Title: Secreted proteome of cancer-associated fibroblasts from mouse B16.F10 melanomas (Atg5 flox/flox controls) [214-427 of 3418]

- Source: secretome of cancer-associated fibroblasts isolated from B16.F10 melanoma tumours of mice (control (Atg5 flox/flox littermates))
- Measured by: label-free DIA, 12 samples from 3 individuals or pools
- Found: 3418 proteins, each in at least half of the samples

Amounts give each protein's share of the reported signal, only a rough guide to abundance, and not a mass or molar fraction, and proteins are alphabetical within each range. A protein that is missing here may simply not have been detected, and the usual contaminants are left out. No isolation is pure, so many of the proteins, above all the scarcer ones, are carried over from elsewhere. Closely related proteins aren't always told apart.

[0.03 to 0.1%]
gene	description	annotated in
Aars1	Alanine--tRNA ligase, cytoplasmic	cytoplasm and nucleus
Acat2	Acetyl-CoA acetyltransferase, cytosolic	cytoplasm and cytosol
Acly	ATP-citrate synthase	cytoplasm and cytosol
Aco2	Aconitate hydratase, mitochondrial	mitochondrion
Acot1/Acot2	Acyl-coenzyme A thioesterase 1	cytoplasm and cytosol
Actn1	Alpha-actinin-1	cytoplasm and cytoskeleton
Actr3	Actin-related protein 3	cytoplasm and cytoskeleton
Ahcy	Adenosylhomocysteinase	cytoplasm and melanosome
Akr1b8	Aldose reductase-related protein 2	cytoplasm
Anp32a	Acidic leucine-rich nuclear phosphoprotein 32 family member A	nucleus and cytoplasm
Ap1b1/Ap2b1	AP-1 complex subunit beta-1	cytoplasmic vesicle and clathrin-coated vesicle membrane
Arhgdib	Rho GDP-dissociation inhibitor 2	cytoplasm and cytosol
Arpc1b	Actin-related protein 2/3 complex subunit 1B	cytoplasm and cytoskeleton
Arpc3	Actin-related protein 2/3 complex subunit 3	cytoplasm and cytoskeleton
Arpc4	Actin-related protein 2/3 complex subunit 4	cytoplasm and cytoskeleton
Arpc5	Actin-related protein 2/3 complex subunit 5	cytoplasm and cytoskeleton
Asns	Asparagine synthetase [glutamine-hydrolyzing]	
Atic	Bifunctional purine biosynthesis protein ATIC	cytoplasm and cytosol
Atp1a1	Sodium/potassium-transporting ATPase subunit alpha-1	cell membrane and basolateral cell membrane
Atp6ap2	Renin receptor	endoplasmic reticulum and lysosome
Atp6v1a	V-type proton ATPase catalytic subunit A	cytoplasm and cytosol
Blvrb	Flavin reductase (NADPH)	cytoplasm
Bpnt1	3'(2'),5'-bisphosphate nucleotidase 1	
Cap1	Adenylyl cyclase-associated protein 1	cell membrane
Capza2	F-actin-capping protein subunit alpha-2	
Capzb	F-actin-capping protein subunit beta	cytoplasm and cytoskeleton
Cbx3	Chromobox protein homolog 3	nucleus
Cct2	T-complex protein 1 subunit beta	cytoplasm
Cct3	T-complex protein 1 subunit gamma	cytoplasm
Cct5	T-complex protein 1 subunit epsilon	cytoplasm and cytoskeleton
Cct6a	T-complex protein 1 subunit zeta	cytoplasm
Cct7	T-complex protein 1 subunit eta	cytoplasm
Cct8	T-complex protein 1 subunit theta	cytoplasm and cytoskeleton
Cd109	CD109 antigen	cell membrane
Cdv3	Protein CDV3	cytoplasm
Clstn1	Calsyntenin-1	postsynaptic cell membrane and endoplasmic reticulum
Cnbp	CCHC-type zinc finger nucleic acid binding protein	nucleus and cytoplasm
Col5a1	Collagen alpha-1(V) chain	secreted and extracellular space
Cotl1	Coactosin-like protein	cytoplasm and cytoskeleton
Cp	Ceruloplasmin	secreted
Cs	Citrate synthase, mitochondrial	mitochondrion
Cst6	Cystatin E/M	
Cstb	Cystatin-B	cytoplasm
Ctsc	Dipeptidyl peptidase 1	lysosome
Ctsl	Procathepsin L	lysosome and apical cell membrane
Cyb5a	Cytochrome b5	endoplasmic reticulum and microsome membrane
Cycs	Cytochrome c, somatic	mitochondrion
Dct	L-dopachrome tautomerase	melanosome membrane and melanosome
Ddt	D-dopachrome decarboxylase	cytoplasm
Ddx39b	Spliceosome RNA helicase Ddx39b	nucleus and cytoplasm
Dkk3	Dickkopf-related protein 3	secreted
Dync1h1	Cytoplasmic dynein 1 heavy chain 1	cytoplasm and cytoskeleton
Eef1d	Elongation factor 1-delta	nucleus
Eif4a1	Eukaryotic initiation factor 4A-I	cytoplasm and perinuclear region
Eif4a2/Eif4a1	Eukaryotic initiation factor 4A-II	
Eif4b	Eukaryotic translation initiation factor 4B	
Eif4e	Eukaryotic translation initiation factor 4E	cytoplasm and p-body
Eif4h	Eukaryotic translation initiation factor 4H	cytoplasm and perinuclear region
Eif5a	Eukaryotic translation initiation factor 5A-1	cytoplasm and nucleus
Emilin1	EMILIN-1	secreted and extracellular space
Enpp2	Autotaxin	secreted
Epb41l2	Band 4.1-like protein 2	cytoplasm and cytoskeleton
Epdr1	Mammalian ependymin-related protein 1	lysosome and secreted
Eprs1	Bifunctional glutamate/proline--tRNA ligase	cytoplasm and cytosol
Erh	Enhancer of rudimentary homolog	nucleus
Erp44	Endoplasmic reticulum resident protein 44	endoplasmic reticulum
Ewsr1	RNA-binding protein EWS	nucleus and cytoplasm
Fah	Fumarylacetoacetase	
Fbln1	Fibulin-1	secreted and extracellular space
Fkbp3	Peptidyl-prolyl cis-trans isomerase FKBP3	nucleus
Flna	Filamin-A	cytoplasm and cell cortex
Fus	RNA-binding protein FUS	nucleus
G3bp1	Ras GTPase-activating protein-binding protein 1	cytoplasm and cytosol
G6pdx	Glucose-6-phosphate 1-dehydrogenase X	cytoplasm and cytosol
Gaa	Lysosomal alpha-glucosidase	lysosome
Gdi2	Rab GDP dissociation inhibitor beta	cytoplasm and membrane
Ggh	Gamma-glutamyl hydrolase	secreted and extracellular space
Glo1	Lactoylglutathione lyase	
Glrx3	Glutaredoxin-3	cytoplasm and cytosol
Gm2a	Ganglioside GM2 activator	lysosome
Gsn	Gelsolin	cytoplasm and cytoskeleton
Gsta4	Glutathione S-transferase A4	cytoplasm
Gstm2	Glutathione S-transferase Mu 2	cytoplasm
Gsto1	Glutathione S-transferase omega-1	cytoplasm and cytosol
Gusb	Beta-glucuronidase	lysosome and endoplasmic reticulum
Gyg1	Glycogenin-1	cytoplasm and nucleus
H2ac20/Hist2h2aa1	Histone H2A type 2-C	nucleus and chromosome
Hapln1	Hyaluronan and proteoglycan link protein 1	secreted and extracellular space
Hmgb2	High mobility group protein B2	nucleus and chromosome
Hnrnpab	Heterogeneous nuclear ribonucleoprotein A/B	nucleus and cytoplasm
Hnrnpc	Heterogeneous nuclear ribonucleoproteins C1/C2	nucleus
Hnrnpf	Heterogeneous nuclear ribonucleoprotein F	nucleus and nucleoplasm
Hspa4	Heat shock 70 kDa protein 4	cytoplasm
Hspg2	Basement membrane-specific heparan sulfate proteoglycan core protein	secreted and extracellular space
Idh1	Isocitrate dehydrogenase [NADP] cytoplasmic	cytoplasm and cytosol
Idh2	Isocitrate dehydrogenase [NADP], mitochondrial	mitochondrion
Ifi30	Gamma-interferon-inducible lysosomal thiol reductase	secreted and lysosome
Igfbp4	Insulin-like growth factor-binding protein 4	secreted
Igsf8	Immunoglobulin superfamily member 8	cell membrane
Khsrp	Far upstream element-binding protein 2	nucleus and cytoplasm
Kpnb1	Importin subunit beta-1	cytoplasm and nucleus
Lama4	Laminin subunit alpha-4	secreted and extracellular space
Lamb2	Laminin subunit beta-2	secreted and extracellular space
Lars1	Leucine--tRNA ligase, cytoplasmic	cytoplasm
Lmna	Prelamin-A/C	nucleus and nucleoplasm
Lmnb1	Lamin-B1	nucleus
Man2b2	Epididymis-specific alpha-mannosidase	secreted
Manf	Mesencephalic astrocyte-derived neurotrophic factor	secreted and endoplasmic reticulum
Marcks	Myristoylated alanine-rich C-kinase substrate	cell membrane and cytoplasm
Mfge8	Lactadherin	membrane and secreted
Mtpn	Myotrophin	cytoplasm and nucleus
Naca	Nascent polypeptide-associated complex subunit alpha, muscle-specific form	cytoplasm and nucleus
Naglu	Alpha-N-acetylglucosaminidase	
Nme2	Nucleoside diphosphate kinase B	cytoplasm and cell projection
Nudcd2	NudC domain-containing protein 2	chromosome and centromere
Oxct1	Succinyl-CoA:3-ketoacid coenzyme A transferase 1, mitochondrial	mitochondrion
P4ha1	Prolyl 4-hydroxylase subunit alpha-1	endoplasmic reticulum
Pabpc1	Polyadenylate-binding protein 1	cytoplasm and stress granule
Park7	Parkinson disease protein 7 homolog	cell membrane and cytoplasm
Pdcd5	Programmed cell death protein 5	
Pdia6	Protein disulfide-isomerase A6	endoplasmic reticulum and cell membrane
Pgls	6-phosphogluconolactonase	cytoplasm
Pgm1	Phosphoglucomutase-1	cytoplasm
Plod2	Procollagen-lysine,2-oxoglutarate 5-dioxygenase 2	rough endoplasmic reticulum membrane
Plod3	Multifunctional procollagen lysine hydroxylase and glycosyltransferase LH3	rough endoplasmic reticulum and endoplasmic reticulum
Pltp	Phospholipid transfer protein	secreted and nucleus
Ppib	Peptidyl-prolyl cis-trans isomerase B	endoplasmic reticulum and melanosome
Ppp2r1a	Serine/threonine-protein phosphatase 2A 65 kDa regulatory subunit A alpha isoform	cytoplasm and nucleus
Procr	Endothelial protein C receptor	membrane
Prpf19	Pre-mRNA-processing factor 19	nucleus and nucleoplasm
Psma2	Proteasome subunit alpha type-2	cytoplasm and nucleus
Psma3	Proteasome subunit alpha type-3	cytoplasm and nucleus
Psma5	Proteasome subunit alpha type-5	cytoplasm and nucleus
Psmb1	Proteasome subunit beta type-1	cytoplasm and nucleus
Psmb2	Proteasome subunit beta type-2	cytoplasm and nucleus
Psmb4	Proteasome subunit beta type-4	cytoplasm and nucleus
Psmb5	Proteasome subunit beta type-5	cytoplasm and nucleus
Psmb6	Proteasome subunit beta type-6	cytoplasm and nucleus
Psmb7	Proteasome subunit beta type-7	cytoplasm and nucleus
Psmd9	26S proteasome non-ATPase regulatory subunit 9	
Psph	Phosphoserine phosphatase	cytoplasm and cytosol
Ptbp1	Polypyrimidine tract-binding protein 1	nucleus
Ptges3	Prostaglandin E synthase 3	cytoplasm
Ptms	Parathymosin	
Qsox1	Sulfhydryl oxidase 1	Golgi and secreted
Rab7a	Ras-related protein Rab-7a	cytoplasmic vesicle and phagosome membrane
Rac1	Ras-related C3 botulinum toxin substrate 1	cell membrane and melanosome
Ranbp1	Ran-specific GTPase-activating protein	
Rars1	Arginine--tRNA ligase, cytoplasmic	cytoplasm and cytosol
Rbbp4	Histone-binding protein RBBP4	nucleus and chromosome
Rcc2	Protein RCC2	nucleus and nucleolus
Rpa1	Replication protein A 70 kDa DNA-binding subunit	nucleus and pml body
Rpl10a	Large ribosomal subunit protein uL1	cytoplasm
Rpl12	Large ribosomal subunit protein uL11	cytoplasm
Rpl17	Large ribosomal subunit protein uL22	cytoplasm
Rpl23	Large ribosomal subunit protein uL14	cytoplasm
Rpl24	Large ribosomal subunit protein eL24	cytoplasm
Rpl26	Large ribosomal subunit protein uL24	cytoplasm
Rpl27a	Large ribosomal subunit protein uL15	cytoplasm
Rpl29	Large ribosomal subunit protein eL29	cytoplasm
Rpl3	Large ribosomal subunit protein uL3	nucleus and nucleolus
Rpl30	Large ribosomal subunit protein eL30	cytoplasm
Rpl32	Large ribosomal subunit protein eL32	cytoplasm
Rpl34	Large ribosomal subunit protein eL34	cytoplasm and cytosol
Rpl35	Large ribosomal subunit protein uL29	cytoplasm
Rplp0	Large ribosomal subunit protein uL10	nucleus and cytoplasm
Rplp1	Large ribosomal subunit protein P1	
Rps10	Small ribosomal subunit protein eS10	cytoplasm and nucleus
Rps12	Small ribosomal subunit protein eS12	nucleus and nucleolus
Rps15	Small ribosomal subunit protein uS19	cytoplasm
Rps24	Small ribosomal subunit protein eS24	cytoplasm and nucleus
Rps27/Rps27l	Small ribosomal subunit protein eS27	cytoplasm and nucleus
Sars1	Serine--tRNA ligase, cytoplasmic	cytoplasm and nucleus
Serbp1	SERPINE1 mRNA-binding protein 1	cytoplasm and nucleus
Serpinh1	Serpin H1	endoplasmic reticulum
Sfpq	Splicing factor, proline- and glutamine-rich	nucleus and cytoplasm
Shmt2	Serine hydroxymethyltransferase, mitochondrial	mitochondrion and cytoplasm
Slc3a2	Amino acid transporter heavy chain SLC3A2	apical cell membrane and cell membrane
Snca	Alpha-synuclein	cytoplasm and membrane
Snd1	Staphylococcal nuclease domain-containing protein 1	cytoplasm and nucleus
Snrpd2	Small nuclear ribonucleoprotein Sm D2	cytoplasm and cytosol
Snrpd3	Small nuclear ribonucleoprotein Sm D3	cytoplasm and cytosol
Snrpg	Small nuclear ribonucleoprotein G	cytoplasm and cytosol
Sort1	Sortilin	Golgi and endosome membrane
Spp1	Osteopontin	secreted
Spr	Sepiapterin reductase	cytoplasm
Sptan1	Spectrin alpha chain, non-erythrocytic 1	cytoplasm and cytoskeleton
Sqstm1	Sequestosome-1	cytoplasmic vesicle and autophagosome
Srsf1	Serine/arginine-rich splicing factor 1	cytoplasm and nucleus
Srsf3	Serine/arginine-rich splicing factor 3	nucleus and cytoplasm
Srsf7	Serine/arginine-rich splicing factor 7	nucleus and cytoplasm
Stip1	Stress-induced-phosphoprotein 1	cytoplasm and nucleus
Stmn1	Stathmin	cytoplasm and cytoskeleton
SWISS-PROT:P35908		
Tars1	Threonine--tRNA ligase 1, cytoplasmic	cytoplasm
Timp2	Metalloproteinase inhibitor 2	secreted
Tln1	Talin-1	cell projection and ruffle membrane
Tmpo	Lamina-associated polypeptide 2, isoforms alpha/zeta	nucleus and chromosome
Tpm3	Tropomyosin alpha-3 chain	cytoplasm and cytoskeleton
Tpp1	Tripeptidyl-peptidase 1	lysosome and melanosome
Trap1	Heat shock protein 75 kDa, mitochondrial	mitochondrion
Tubb4a	Tubulin beta-4A chain	cytoplasm and cytoskeleton
Txnl1	Thioredoxin-like protein 1	cytoplasm and nucleus
Tyr	Tyrosinase	melanosome membrane and melanosome
Uap1l1	UDP-N-acetylhexosamine pyrophosphorylase-like protein 1	
Uba1	Ubiquitin-like modifier-activating enzyme 1	cytoplasm and mitochondrion
Uba1y/Uba1	Ubiquitin-like modifier-activating enzyme 1 Y	
Ube2n	Ubiquitin-conjugating enzyme E2 N	nucleus and cytoplasm
Usp5	Ubiquitin carboxyl-terminal hydrolase 5	cytoplasm and stress granule
Wars1	Tryptophan--tRNA ligase, cytoplasmic	cytoplasm
Ywhab	14-3-3 protein beta/alpha	cytoplasm and melanosome
Ywhah	14-3-3 protein eta	cytoplasm
Ywhaq	14-3-3 protein theta	cytoplasm
Zyx	Zyxin	cytoplasm and cytoskeleton